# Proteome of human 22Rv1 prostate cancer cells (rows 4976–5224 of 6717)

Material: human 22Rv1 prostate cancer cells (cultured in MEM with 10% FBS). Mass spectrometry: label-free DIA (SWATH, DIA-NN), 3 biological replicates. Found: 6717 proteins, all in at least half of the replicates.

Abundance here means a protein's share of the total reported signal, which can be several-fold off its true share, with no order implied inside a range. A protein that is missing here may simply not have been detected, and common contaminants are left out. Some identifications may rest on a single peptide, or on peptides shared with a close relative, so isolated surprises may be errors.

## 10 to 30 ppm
AAGAB
ABHD3
ABL1
ADGRL2
AKTIP
ANKRD13A
ARHGAP12
ARRDC1
ASCC1
ATG16L1
ATM
ATP9B
ATRX
B3GAT3
BAG2
BCAS3
BCL10
BET1L
BIRC6
BRAP
BRD8
C18orf32
C1QL4
C2CD2L
C3orf33
C7orf25
CARMIL2
CAST
CCDC137
CCDC186
CCDC50
CCM2
CDH13
CDKN1B
CDKN2C
CENPV
CFAP36
CHCHD10
CHKA
CHPF2
CIAO2B
CKS2
CLIP2
CNOT4
CNRIP1
COA1
COLEC12
COX19
CPTP
CTDSP1
CTTNBP2NL
CTU1
CXXC1
CYFIP2
DAAM1
DCUN1D4
DDX31
DENND11
DIP2C
DIRAS1
DLG3
DMXL1
DNAJB2
DPH6
DSN1
DTX3L
EHMT2
ELL
ELP6
EML1
EP300
EPS8
ERCC4
ETNK1
EXOG
FAIM
FAM169A
FBXO21
FBXO3
FBXO30
FBXO4
FBXW9
FER
FOXA1
FOXRED2
FXYD3
GGA2
GNL3L
GPAM
GPATCH11
GSKIP
HAUS6
HMGN5
HMMR
HSP90AA2P
ICA1
IFT81
KCTD10
KEAP1
KIF13B
KIF15
KIF18B
KIFAP3
KNSTRN
L3MBTL2
LAGE3
LIG4
LIN54
LMO7
LRRC41
MAFG
MARVELD2
MBLAC1
MCRIP2
ME1
MED15
MEF2D
MLST8
MOCS1
MON1A
MPLKIP
MPV17
MT-ND6
MTFR1
MTIF3
MTO1
MUL1
MZT2B
NAB2
NAF1
NBN
NCOA3
NDOR1
NDUFA7
NF2
NIPBL
NME7
NOL11
NSD2
OSTM1
PAK1
PALLD
PARG
PFKFB3
PIEZO1
PIGO
PIKFYVE
POGK
POLR2D
POLR2J/POLR2J2/POLR2J3
POM121C
PPFIBP1
PRKAG2
PROM2
PRTFDC1
PRXL2B
PSMG4
PTPN9
PTPRJ
PTRH1
PTTG1IP
RAB28
RAB3IP
RAB6D/RAB6C
RANBP10
RBIS
RBM33
RBM6
RBP7
RECQL5
RGS10
RHBDD1
RHPN2
RIOK2
RMI2
RNF113A
RNF181
RNF2
RNF31
RPUSD2
SEMA3C
SEPTIN10
SERPINB5
SESN2
SH2D4A
SIPA1L2
SIVA1
SLAIN1
SLC25A30
SLC25A52
SLC4A7
SLX9
SMG1
SNX8
SPECC1L
SPEN
SRCAP
STAT2
STK25
STX3
SYNJ1
TADA1
TAF7
TAF9B
TAPT1
TASOR
TBC1D13
TCP11L1
TDRD3
TEAD1
TFCP2
TIMM8B
TNFRSF10B
TOM1L2
TONSL
TOR2A
TRAPPC10
TRIM47
TRIP11
TRMT10A
TSEN2
TSPYL2
TUT1
TUT7
TXN2
TXNRD3
TYW5
UBAC1
UBE3B
UBP1
UEVLD
URM1
USP36
UTP15
UVRAG
VEZT
VMA12
VPS13D
WASF1
WDFY1
WDR54
WDR73
WDR74
ZC2HC1A
ZC3H7B
ZDHHC17
ZNF318
ZNF618
ZNF768